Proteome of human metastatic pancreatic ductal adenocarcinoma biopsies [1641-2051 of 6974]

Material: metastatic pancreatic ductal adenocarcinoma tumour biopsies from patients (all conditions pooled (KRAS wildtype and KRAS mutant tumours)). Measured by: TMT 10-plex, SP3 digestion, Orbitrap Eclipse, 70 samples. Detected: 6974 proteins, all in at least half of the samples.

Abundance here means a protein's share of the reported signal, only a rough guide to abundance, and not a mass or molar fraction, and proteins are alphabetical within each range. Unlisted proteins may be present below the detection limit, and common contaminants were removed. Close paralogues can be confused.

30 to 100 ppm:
Iron-sulfur clusters transporter ABCB7, mitochondrial (ABCB7) [O75027]; Active breakpoint cluster region-related protein (ABR) [Q12979]; Acyl-CoA dehydrogenase family member 11 (ACAD11) [Q709F0]; Acyl-CoA-binding domain-containing protein 5 (ACBD5) [Q5T8D3]; Apoptotic chromatin condensation inducer in the nucleus (ACIN1) [Q9UKV3]; Acyl-coenzyme A thioesterase 2, mitochondrial (ACOT2) [P49753]; Acyl-coenzyme A thioesterase 9, mitochondrial (ACOT9) [Q9Y305]; Long-chain-fatty-acid--CoA ligase 4 (ACSL4) [O60488]; Acyl-coenzyme A synthetase ACSM2A, mitochondrial (ACSM2A) [Q08AH3]; Actin-like protein 6A (ACTL6A) [O96019]; Adenylosuccinate synthetase isozyme 2 (ADSS2) [P30520]; Afadin (AFDN) [P55196]; Arf-GAP domain and FG repeat-containing protein 1 (AGFG1) [P52594]; Protein argonaute-2 (AGO2) [Q9UKV8]; Alkyldihydroxyacetonephosphate synthase, peroxisomal (AGPS) [O00116]; Alanine--glyoxylate aminotransferase 2, mitochondrial (AGXT2) [Q9BYV1]; Adenylate kinase isoenzyme 1 (AK1) [P00568]; Aldo-keto reductase family 1 member C2 (AKR1C2) [P52895]; Aldo-keto reductase family 1 member C4 (AKR1C4) [P17516]; Delta-aminolevulinic acid dehydratase (ALAD) [P13716]; Aldehyde dehydrogenase, dimeric NADP-preferring (ALDH3A1) [P30838]; Aldehyde dehydrogenase family 3 member A2 (ALDH3A2) [P51648]; AP-1 complex subunit beta-1 (AP1B1) [Q10567]; AP-1 complex subunit mu-1 (AP1M1) [Q9BXS5]; AP-3 complex subunit beta-1 (AP3B1) [O00203].
Apoptosis inhibitor 5 (API5) [Q9BZZ5]; Apolipoprotein D (APOD) [P05090]; ADP-ribosylation factor 4 (ARF4) [P18085]; Brefeldin A-inhibited guanine nucleotide-exchange protein 2 (ARFGEF2) [Q9Y6D5]; Arginine and glutamate-rich protein 1 (ARGLU1) [Q9NWB6]; Rho guanine nucleotide exchange factor 18 (ARHGEF18) [Q6ZSZ5]; Actin-related protein 2/3 complex subunit 1A (ARPC1A) [Q92747]; Actin-related protein 2/3 complex subunit 5 (ARPC5) [O15511]; Asialoglycoprotein receptor 1 (ASGR1) [P07306]; Aspartate dehydrogenase domain-containing protein (ASPDH) [A6ND91]; ATP synthase peripheral stalk subunit d, mitochondrial (ATP5PD) [O75947]; ATP synthase peripheral stalk subunit OSCP, mitochondrial (ATP5PO) [P48047]; V-type proton ATPase subunit S1 (ATP6AP1) [Q15904]; Ataxin-2-like protein (ATXN2L) [Q8WWM7]; Azurocidin (AZU1) [P20160]; Barrier-to-autointegration factor (BANF1) [O75531]; BRCA2 and CDKN1A-interacting protein (BCCIP) [Q9P287]; Protein bicaudal D homolog 2 (BICD2) [Q8TD16]; Biliverdin reductase A (BLVRA) [P53004]; Ribosome biogenesis protein BMS1 homolog (BMS1) [Q14692]; Serine hydrolase BPHL (BPHL) [Q86WA6]; Bactericidal permeability-increasing protein (BPI) [P17213]; Butyrophilin-like protein 8 (BTNL8) [Q6UX41]; eIF5-mimic protein 1 (BZW2) [Q9Y6E2]; Complement C1q subcomponent subunit A (C1QA) [P02745].
Voltage-dependent calcium channel subunit alpha-2/delta-1 (CACNA2D1) [P54289]; Calpain small subunit 1 (CAPNS1) [P04632]; Calsequestrin-1 (CASQ1) [P31415]; Cell division cycle and apoptosis regulator protein 1 (CCAR1) [Q8IX12]; Platelet glycoprotein 4 (CD36) [P16671]; Complement decay-accelerating factor (CD55) [P08174]; T-cell surface glycoprotein CD8 alpha chain (CD8A) [P01732]; Cadherin-17 (CDH17) [Q12864]; Cell adhesion molecule CEACAM1 (CEACAM1) [P13688]; Ceramide synthase 2 (CERS2) [Q96G23]; Secretogranin-1 (CHGB) [P05060]; Chitinase domain-containing protein 1 (CHID1) [Q9BWS9]; Charged multivesicular body protein 2a (CHMP2A) [O43633]; Cysteine and histidine-rich domain-containing protein 1 (CHORDC1) [Q9UHD1]; Galectin-10 (CLC) [Q05315]; Claudin-1 (CLDN1) [O95832]; Clarin-3 (CLRN3) [Q8NCR9]; Clathrin light chain A (CLTA) [P09496]; Clathrin light chain B (CLTB) [P09497]; Clustered mitochondria protein homolog (CLUH) [O75153]; Citramalyl-CoA lyase, mitochondrial (CLYBL) [Q8N0X4]; CKLF-like MARVEL transmembrane domain-containing protein 6 (CMTM6) [Q9NX76]; Calponin-1 (CNN1) [P51911]; Cartilage oligomeric matrix protein (COMP) [P49747]; Cytochrome c oxidase subunit 5A, mitochondrial (COX5A) [P20674].
Cytochrome c oxidase subunit 6C (COX6C) [P09669]; Cellular retinoic acid-binding protein 2 (CRABP2) [P29373]; Cysteine-rich protein 1 (CRIP1) [P50238]; Exportin-2 (CSE1L) [P55060]; Casein kinase I isoform alpha (CSNK1A1) [P48729]; C-terminal-binding protein 2 (CTBP2) [P56545]; Catenin beta-1 (CTNNB1) [P35222]; CTP synthase 1 (CTPS1) [P17812]; Cathepsin E (CTSE) [P14091]; Cullin-3 (CUL3) [Q13618]; Homeobox protein cut-like 1 (CUX1) [P39880]; Cytochrome b5 type B (CYB5B) [O43169]; Cytochrome b-245 light chain (CYBA) [P13498]; Cytochrome P450 1A2 (CYP1A2) [P05177]; Cytochrome P450 3A4 (CYP3A4) [P08684]; 7-alpha-hydroxycholest-4-en-3-one 12-alpha-hydroxylase (CYP8B1) [Q9UNU6]; Dystroglycan 1 (DAG1) [Q14118]; Aspartate--tRNA ligase, mitochondrial (DARS2) [Q6PI48]; ATP-dependent RNA helicase DDX18 (DDX18) [Q9NVP1]; ATP-dependent RNA helicase DDX19A (DDX19A) [Q9NUU7]; Probable ATP-dependent RNA helicase DDX23 (DDX23) [Q9BUQ8]; Probable ATP-dependent RNA helicase DDX27 (DDX27) [Q96GQ7]; ATP-dependent RNA helicase DDX42 (DDX42) [Q86XP3]; Probable ATP-dependent RNA helicase DDX46 (DDX46) [Q7L014]; Probable ATP-dependent RNA helicase DDX6 (DDX6) [P26196].
7-dehydrocholesterol reductase (DHCR7) [Q9UBM7]; Dehydrogenase/reductase SDR family member 9 (DHRS9) [Q9BPW9]; Protein diaphanous homolog 2 (DIAPH2) [O60879]; Exosome complex exonuclease RRP44 (DIS3) [Q9Y2L1]; Dihydrolipoyllysine-residue acetyltransferase component of pyruvate dehydrogenase complex, mitochondrial (DLAT) [P10515]; Disks large homolog 1 (DLG1) [Q12959]; Disks large-associated protein 5 (DLGAP5) [Q15398]; DnaJ homolog subfamily A member 3, mitochondrial (DNAJA3) [Q96EY1]; DnaJ homolog subfamily C member 11 (DNAJC11) [Q9NVH1]; Dihydropyrimidine dehydrogenase [NADP(+)] (DPYD) [Q12882]; Destrin (DSTN) [P60981]; Dysferlin (DYSF) [O75923]; Probable rRNA-processing protein EBP2 (EBNA1BP2) [Q99848]; Enhancer of mRNA-decapping protein 4 (EDC4) [Q6P2E9]; Epidermal growth factor receptor (EGFR) [P00533]; Eukaryotic translation initiation factor 3 subunit L (EIF3L) [Q9Y262]; Eukaryotic translation initiation factor 6 (EIF6) [P56537]; ELAV-like protein 1 (ELAVL1) [Q15717]; Elongator complex protein 3 (ELP3) [Q9H9T3]; ER membrane protein complex subunit 1 (EMC1) [Q8N766]; Endonuclease domain-containing 1 protein (ENDOD1) [O94919]; Glutamyl aminopeptidase (ENPEP) [Q07075]; Band 4.1-like protein 1 (EPB41L1) [Q9H4G0]; Bifunctional epoxide hydrolase 2 (EPHX2) [P34913]; Epidermal growth factor receptor kinase substrate 8-like protein 1 (EPS8L1) [Q8TE68].
Endoplasmic reticulum aminopeptidase 2 (ERAP2) [Q6P179]; ELKS/Rab6-interacting/CAST family member 1 (ERC1) [Q8IUD2]; Endoplasmic reticulum-Golgi intermediate compartment protein 3 (ERGIC3) [Q9Y282]; Enhancer of rudimentary homolog (ERH) [P84090]; S-formylglutathione hydrolase (ESD) [P10768]; Fatty acid-binding protein, heart (FABP3) [P05413]; Fatty acid-binding protein, adipocyte (FABP4) [P15090]; Protein FAM114A2 (FAM114A2) [Q9NRY5]; Protein FAM3D (FAM3D) [Q96BQ1]; FERM, ARHGEF and pleckstrin domain-containing protein 1 (FARP1) [Q9Y4F1]; Phenylalanine--tRNA ligase alpha subunit (FARSA) [Q9Y285]; Phenylalanine--tRNA ligase beta subunit (FARSB) [Q9NSD9]; Fibulin-5 (FBLN5) [Q9UBX5]; Fructose-1,6-bisphosphatase isozyme 2 (FBP2) [O00757]; Low affinity immunoglobulin gamma Fc region receptor II-b (FCGR2B) [P31994]; Squalene synthase (FDFT1) [P37268]; Farnesyl pyrophosphate synthase (FDPS) [P14324]; Adrenodoxin, mitochondrial (FDX1) [P10109]; NADPH:adrenodoxin oxidoreductase, mitochondrial (FDXR) [P22570]; Flap endonuclease 1 (FEN1) [P39748]; Fibroleukin (FGL2) [Q14314]; FK506-binding protein 15 (FKBP15) [Q5T1M5]; Dimethylaniline monooxygenase [N-oxide-forming] 4 (FMO4) [P31512]; FUN14 domain-containing protein 2 (FUNDC2) [Q9BWH2]; Galactose mutarotase (GALM) [Q96C23].
Elongation factor G, mitochondrial (GFM1) [Q96RP9]; Gamma-glutamyl hydrolase (GGH) [Q92820]; Growth hormone-inducible transmembrane protein (GHITM) [Q9H3K2]; GTPase IMAP family member 4 (GIMAP4) [Q9NUV9]; Glyoxalase domain-containing protein 4 (GLOD4) [Q9HC38]; Glutamine synthetase (GLUL) [P15104]; Guanine nucleotide-binding protein subunit beta-4 (GNB4) [Q9HAV0]; N-acetylglucosamine-6-sulfatase (GNS) [P15586]; Golgin subfamily A member 4 (GOLGA4) [Q13439]; Golgin subfamily A member 5 (GOLGA5) [Q8TBA6]; Golgi membrane protein 1 (GOLM1) [Q8NBJ4]; Transmembrane glycoprotein NMB (GPNMB) [Q14956]; Glutathione peroxidase 3 (GPX3) [P22352]; GRIP1-associated protein 1 (GRIPAP1) [Q4V328]; Beta-adrenergic receptor kinase 1 (GRK2) [P25098]; Gasdermin-D (GSDMD) [P57764]; Glutathione S-transferase kappa 1 (GSTK1) [Q9Y2Q3]; Glutathione S-transferase Mu 3 (GSTM3) [P21266]; Glycogen [starch] synthase, muscle (GYS1) [P13807]; Histone H1.1 (H1-1) [Q02539]; Intracellular hyaluronan-binding protein 4 (HABP4) [Q5JVS0]; Host cell factor 1 (HCFC1) [P51610]; Histone deacetylase 2 (HDAC2) [Q92769]; Heme-binding protein 1 (HEBP1) [Q9NRV9]; Huntingtin-interacting protein 1-related protein (HIP1R) [O75146].
Hexokinase HKDC1 (HKDC1) [Q2TB90]; HLA class II histocompatibility antigen, DR alpha chain (HLA-DRA) [P01903]; Hemicentin-1 (HMCN1) [Q96RW7]; Hydroxymethylglutaryl-CoA synthase, cytoplasmic (HMGCS1) [Q01581]; Haptoglobin-related protein (HPR) [P00739]; Very-long-chain 3-oxoacyl-CoA reductase (HSD17B12) [Q53GQ0]; 3-keto-steroid reductase/17-beta-hydroxysteroid dehydrogenase 7 (HSD17B7) [P56937]; Hydroxysteroid dehydrogenase-like protein 2 (HSDL2) [Q6YN16]; Immunoglobulin heavy constant alpha 2 (IGHA2) [P01877]; Immunoglobulin heavy variable 3-49 (IGHV3-49) [A0A0A0MS15]; Immunoglobulin heavy variable 6-1 (IGHV6-1) [A0A0B4J1U7]; Protein Red (IK) [Q13123]; Inhibitor of nuclear factor kappa-B kinase-interacting protein (IKBIP) [Q70UQ0]; Interleukin-18 (IL18) [Q14116]; Insulin receptor (INSR) [P06213]; Importin-9 (IPO9) [Q96P70]; Interferon regulatory factor 2-binding protein 2 (IRF2BP2) [Q7Z5L9]; Ubiquitin-like protein ISG15 (ISG15) [P05161]; Integrin alpha-5 (ITGA5) [P08648]; Inositol 1,4,5-trisphosphate-gated calcium channel ITPR3 (ITPR3) [Q14573]; Intersectin-1 (ITSN1) [Q15811]; Protein jagunal homolog 1 (JAGN1) [Q8N5M9]; KN motif and ankyrin repeat domain-containing protein 1 (KANK1) [Q14678]; Sickle tail protein homolog (KIAA1217) [Q5T5P2]; Kinesin-like protein KIF1C (KIF1C) [O43896].
Kinesin-like protein KIF2A (KIF2A) [O00139]; KIF-binding protein (KIFBP) [Q96EK5]; Kinesin light chain 1 (KLC1) [Q07866]; GTPase KRas (KRAS) [P01116]; Kynureninase (KYNU) [Q16719]; LEM domain-containing protein 1 (LEMD1) [Q68G75]; LEM domain-containing protein 2 (LEMD2) [Q8NC56]; Apolipoprotein(a) (LPA) [P08519]; Lysophospholipid acyltransferase 5 (LPCAT3) [Q6P1A2]; Lipoma-preferred partner (LPP) [Q93052]; Lipopolysaccharide-responsive and beige-like anchor protein (LRBA) [P50851]; Protein LSM14 homolog A (LSM14A) [Q8ND56]; Latent-transforming growth factor beta-binding protein 1 (LTBP1) [Q14766]; Cell growth-regulating nucleolar protein (LYAR) [Q9NX58]; Alpha-mannosidase 2 (MAN2A1) [Q16706]; Alpha-mannosidase 2C1 (MAN2C1) [Q9NTJ4]; Microtubule-associated protein 1B (MAP1B) [P46821]; Dual specificity mitogen-activated protein kinase kinase 1 (MAP2K1) [Q02750]; MARCKS-related protein (MARCKSL1) [P49006]; Myelin basic protein (MBP) [P02686]; Cell surface glycoprotein MUC18 (MCAM) [P43121]; DNA replication licensing factor MCM3 (MCM3) [P25205]; DNA replication licensing factor MCM7 (MCM7) [P33993]; [F-actin]-monooxygenase MICAL3 (MICAL3) [Q7RTP6]; Mitochondrial pyruvate carrier 1 (MPC1) [Q9Y5U8].
Myosin phosphatase Rho-interacting protein (MPRIP) [Q6WCQ1]; Double-strand break repair protein MRE11 (MRE11) [P49959]; Mitochondrial peptide methionine sulfoxide reductase (MSRA) [Q9UJ68]; ATP synthase F(0) complex subunit a (MT-ATP6) [P00846]; Metastasis-associated protein MTA2 (MTA2) [O94776]; Mitochondrial carrier homolog 1 (MTCH1) [Q9NZJ7]; Mitochondrial carrier homolog 2 (MTCH2) [Q9Y6C9]; Exosome RNA helicase MTR4 (MTREX) [P42285]; Mevalonate kinase (MVK) [Q03426]; Myosin-1 (MYH1) [P12882]; Nuclear cap-binding protein subunit 1 (NCBP1) [Q09161]; Nck-associated protein 1 (NCKAP1) [Q9Y2A7]; BOS complex subunit NCLN (NCLN) [Q969V3]; Nuclear receptor coactivator 5 (NCOA5) [Q9HCD5]; Kinetochore protein NDC80 homolog (NDC80) [O14777]; NADH dehydrogenase [ubiquinone] 1 alpha subcomplex subunit 10, mitochondrial (NDUFA10) [O95299]; NADH dehydrogenase [ubiquinone] iron-sulfur protein 7, mitochondrial (NDUFS7) [O75251]; Nuclear factor NF-kappa-B p105 subunit (NFKB1) [P19838]; Neurolysin, mitochondrial (NLN) [Q9BYT8]; RNA-binding protein NOB1 (NOB1) [Q9ULX3]; Nucleolar and coiled-body phosphoprotein 1 (NOLC1) [Q14978]; 28S rRNA (cytosine(4447)-C(5))-methyltransferase (NOP2) [P46087]; Neuroplastin (NPTN) [Q9Y639]; Nardilysin (NRDC) [O43847]; Pro-neuregulin-1, membrane-bound isoform (NRG1) [Q02297].
Cytosolic purine 5'-nucleotidase (NT5C2) [P49902]; ADP-ribose pyrophosphatase, mitochondrial (NUDT9) [Q9BW91]; Protein numb homolog (NUMB) [P49757]; Nuclear pore complex protein Nup133 (NUP133) [Q8WUM0]; Nuclear pore membrane glycoprotein 210 (NUP210) [Q8TEM1]; Nuclear pore complex protein Nup214 (NUP214) [P35658]; Nuclear pore complex protein Nup93 (NUP93) [Q8N1F7]; 2'-5'-oligoadenylate synthase 2 (OAS2) [P29728]; 2'-5'-oligoadenylate synthase 3 (OAS3) [Q9Y6K5]; Opioid growth factor receptor (OGFR) [Q9NZT2]; Protein OS-9 (OS9) [Q13438]; Ubiquitin thioesterase OTUB1 (OTUB1) [Q96FW1]; Succinyl-CoA:3-ketoacid coenzyme A transferase 1, mitochondrial (OXCT1) [P55809]; Phosphofurin acidic cluster sorting protein 1 (PACS1) [Q6VY07]; PALM2-AKAP2 fusion protein (PALM2AKAP2) [Q9Y2D5]; Protein PBDC1 (PBDC1) [Q9BVG4]; Poly(rC)-binding protein 2 (PCBP2) [Q15366]; Phosphoenolpyruvate carboxykinase, cytosolic [GTP] (PCK1) [P35558]; Procollagen C-endopeptidase enhancer 1 (PCOLCE) [Q15113]; Proprotein convertase subtilisin/kexin type 9 (PCSK9) [Q8NBP7]; Choline-phosphate cytidylyltransferase A (PCYT1A) [P49585]; Ethanolamine-phosphate cytidylyltransferase (PCYT2) [Q99447]; PDZ and LIM domain protein 2 (PDLIM2) [Q96JY6]; Na(+)/H(+) exchange regulatory cofactor NHE-RF3 (PDZK1) [Q5T2W1]; Phosphoacetylglucosamine mutase (PGM3) [O95394].
Membrane-associated progesterone receptor component 2 (PGRMC2) [O15173]; Phosphorylase b kinase regulatory subunit beta (PHKB) [Q93100]; Polymeric immunoglobulin receptor (PIGR) [P01833]; Phosphoinositide 3-kinase adapter protein 1 (PIK3AP1) [Q6ZUJ8]; Peroxisomal sarcosine oxidase (PIPOX) [Q9P0Z9]; Pleckstrin homology domain-containing family O member 2 (PLEKHO2) [Q8TD55]; Plastin-1 (PLS1) [Q14651]; Plexin-B2 (PLXNB2) [O15031]; Mitochondrial-processing peptidase subunit beta (PMPCB) [O75439]; Protein O-glucosyltransferase 3 (POGLUT3) [Q7Z4H8]; Amidophosphoribosyltransferase (PPAT) [Q06203]; Liprin-beta-1 (PPFIBP1) [Q86W92]; Protein phosphatase 1A (PPM1A) [P35813]; Protoporphyrinogen oxidase (PPOX) [P50336]; Protein phosphatase 1 regulatory subunit 12A (PPP1R12A) [O14974]; RelA-associated inhibitor (PPP1R13L) [Q8WUF5]; Serine/threonine-protein phosphatase 2A catalytic subunit alpha isoform (PPP2CA) [P67775]; Lysosomal Pro-X carboxypeptidase (PRCP) [P42785]; Protein kinase C alpha type (PRKCA) [P17252]; Protein kinase C delta type (PRKCD) [Q05655]; Pre-mRNA-processing factor 6 (PRPF6) [O94906]; Proline-rich protein 15-like protein (PRR15L) [Q9BU68]; Proteasome subunit beta type-2 (PSMB2) [P49721]; Proteasome subunit beta type-5 (PSMB5) [P28074]; Proteasome subunit beta type-6 (PSMB6) [P28072].
26S proteasome regulatory subunit 6A (PSMC3) [P17980]; 26S proteasome non-ATPase regulatory subunit 6 (PSMD6) [Q15008]; Inactive tyrosine-protein kinase 7 (PTK7) [Q13308]; Paxillin (PXN) [P49023]; Ras-related protein Rab-35 (RAB35) [Q15286]; Rab3 GTPase-activating protein catalytic subunit (RAB3GAP1) [Q15042]; Rab3 GTPase-activating protein non-catalytic subunit (RAB3GAP2) [Q9H2M9]; Ras-related C3 botulinum toxin substrate 1 (RAC1) [P63000]; Ran GTPase-activating protein 1 (RANGAP1) [P46060]; Ras-associated and pleckstrin homology domains-containing protein 1 (RAPH1) [Q70E73]; RNA-binding protein 10 (RBM10) [P98175]; Protein RER1 (RER1) [O15258]; 2-iminobutanoate/2-iminopropanoate deaminase (RIDA) [P52758]; Antiviral innate immune response receptor RIG-I (RIGI) [O95786]; Regulator of microtubule dynamics protein 2 (RMDN2) [Q96LZ7]; mRNA cap guanine-N(7) methyltransferase (RNMT) [O43148]; Aminopeptidase B (RNPEP) [Q9H4A4]; Rho-associated protein kinase 1 (ROCK1) [Q13464]; Protein XRP2 (RP2) [O75695]; Large ribosomal subunit protein eL38 (RPL38) [P63173]; Small ribosomal subunit protein eS21 (RPS21) [P63220]; Small ribosomal subunit protein uS14 (RPS29) [P62273]; Ribosomal protein S6 kinase alpha-3 (RPS6KA3) [P51812]; RRP12-like protein (RRP12) [Q5JTH9]; Reticulon-3 (RTN3) [O95197].
RUN and FYVE domain-containing protein 1 (RUFY1) [Q96T51]; Phosphatidylinositol-3-phosphatase SAC1 (SACM1L) [Q9NTJ5]; U4/U6.U5 tri-snRNP-associated protein 1 (SART1) [O43290]; Spliceosome associated factor 3, U4/U6 recycling protein (SART3) [Q15020]; Secretory carrier-associated membrane protein 2 (SCAMP2) [O15127]; Scavenger receptor class F member 2 (SCARF2) [Q96GP6]; Sciellin (SCEL) [O95171]; N-terminal kinase-like protein (SCYL1) [Q96KG9]; Syndecan-1 (SDC1) [P18827]; Syntenin-1 (SDCBP) [O00560]; 45 kDa calcium-binding protein (SDF4) [Q9BRK5]; SEC14-like protein 2 (SEC14L2) [O76054]; Protein transport protein Sec24C (SEC24C) [P53992]; Protein transport protein Sec24D (SEC24D) [O94855]; Septin-8 (SEPTIN8) [Q92599]; Protein Z-dependent protease inhibitor (SERPINA10) [Q9UK55]; Shootin-1 (SHTN1) [A0MZ66]; Superkiller complex protein 8 (SKIC8) [Q9GZS3]; Mitochondrial dicarboxylate carrier (SLC25A10) [Q9UBX3]; Long-chain fatty acid transport protein 4 (SLC27A4) [Q6P1M0]; SAFB-like transcription modulator (SLTM) [Q9NWH9]; Mothers against decapentaplegic homolog 4 (SMAD4) [Q13485]; SWI/SNF-related matrix-associated actin-dependent regulator of chromatin subfamily A member 4 (SMARCA4) [P51532]; Alpha-synuclein (SNCA) [P37840]; U5 small nuclear ribonucleoprotein 40 kDa protein (SNRNP40) [Q96DI7].
SNW domain-containing protein 1 (SNW1) [Q13573]; Sorbin and SH3 domain-containing protein 1 (SORBS1) [Q9BX66]; Nuclear autoantigen Sp-100 (SP100) [P23497]; C-Jun-amino-terminal kinase-interacting protein 4 (SPAG9) [O60271]; SPARC (SPARC) [P09486]; Signal peptidase complex subunit 3 (SPCS3) [P61009]; Squalene monooxygenase (SQLE) [Q14534]; Signal recognition particle 9 kDa protein (SRP9) [P49458]; Signal transducer and activator of transcription 3 (STAT3) [P40763]; Signal transducer and activator of transcription 5B (STAT5B) [P51692]; Double-stranded RNA-binding protein Staufen homolog 1 (STAU1) [O95793]; Double-stranded RNA-binding protein Staufen homolog 2 (STAU2) [Q9NUL3]; Serine/threonine-protein kinase 3 (STK3) [Q13188]; Succinate--CoA ligase [GDP-forming] subunit beta, mitochondrial (SUCLG2) [Q96I99]; Surfeit locus protein 6 (SURF6) [O75683]; Switch-associated protein 70 (SWAP70) [Q9UH65]; Synergin gamma (SYNRG) [Q9UMZ2]; Antigen peptide transporter 2 (TAP2) [Q03519]; TBC1 domain family member 10B (TBC1D10B) [Q4KMP7]; F-box-like/WD repeat-containing protein TBL1XR1 (TBL1XR1) [Q9BZK7]; Treacle protein (TCOF1) [Q13428]; THO complex subunit 1 (THOC1) [Q96FV9]; THUMP domain-containing protein 1 (THUMPD1) [Q9NXG2]; Transmembrane 9 superfamily member 4 (TM9SF4) [Q92544]; Transmembrane protein 205 (TMEM205) [Q6UW68].
Thiol S-methyltransferase TMT1A (TMT1A) [Q9H8H3]; Thioredoxin-related transmembrane protein 1 (TMX1) [Q9H3N1]; Protein disulfide-isomerase TMX3 (TMX3) [Q96JJ7]; Troponin T, slow skeletal muscle (TNNT1) [P13805]; Tensin-3 (TNS3) [Q68CZ2]; DNA topoisomerase 2-alpha (TOP2A) [P11388]; Tumor protein D54 (TPD52L2) [O43399]; E3 ubiquitin-protein ligase TRIM21 (TRIM21) [P19474]; Tripartite motif-containing protein 29 (TRIM29) [Q14134]; Cdc42-interacting protein 4 (TRIP10) [Q15642]; tRNA methyltransferase 10 homolog C (TRMT10C) [Q7L0Y3]; Pre-rRNA-processing protein TSR1 homolog (TSR1) [Q2NL82]; Transthyretin (TTR) [P02766]; Ubiquitin-like domain-containing CTD phosphatase 1 (UBLCP1) [Q8WVY7]; Nucleolar transcription factor 1 (UBTF) [P17480]; UBX domain-containing protein 4 (UBXN4) [Q92575]; Ubiquitin recognition factor in ER-associated degradation protein 1 (UFD1) [Q92890]; UDP-glucuronosyltransferase 1A9 (UGT1A9) [O60656]; UDP-glucuronosyltransferase 2B10 (UGT2B10) [P36537]; UDP-glucuronosyltransferase 2B4 (UGT2B4) [P06133]; Regulator of nonsense transcripts 1 (UPF1) [Q92900]; Cytochrome b-c1 complex subunit 7 (UQCRB) [P14927]; Ubiquitin carboxyl-terminal hydrolase 10 (USP10) [Q14694]; Utrophin (UTRN) [P46939]; Vesicle-associated membrane protein-associated protein B/C (VAPB) [O95292].
V-set and immunoglobulin domain-containing protein 2 (VSIG2) [Q96IQ7]; Wings apart-like protein homolog (WAPL) [Q7Z5K2]; Ribosome biogenesis protein WDR12 (WDR12) [Q9GZL7]; WD repeat-containing protein 5 (WDR5) [P61964]; Synaptobrevin homolog YKT6 (YKT6) [O15498]; 14-3-3 protein eta (YWHAH) [Q04917]; Zinc finger CCCH-type with G patch domain-containing protein (ZGPAT) [Q8N5A5]; Zinc finger protein 185 (ZNF185) [O15231]; E3 ubiquitin-protein ligase ZNF598 (ZNF598) [Q86UK7]; Zinc finger protein 638 (ZNF638) [Q14966]; Zyxin (ZYX) [Q15942].